Title: Peptidase M16C associated domain-containing protein (OsJ_08475), Oryza sativa

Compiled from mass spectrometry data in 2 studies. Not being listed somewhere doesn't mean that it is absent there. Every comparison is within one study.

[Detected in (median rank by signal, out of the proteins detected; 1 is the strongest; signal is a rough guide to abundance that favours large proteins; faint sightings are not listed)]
leaf  no. 1500 of 7700 (2 studies, 1200 to 1700)
seed  no. 2700 of 6000 (1 study)

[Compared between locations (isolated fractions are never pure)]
seed vs leaf [Oryza sativa]: 1.8-fold lower (n=3)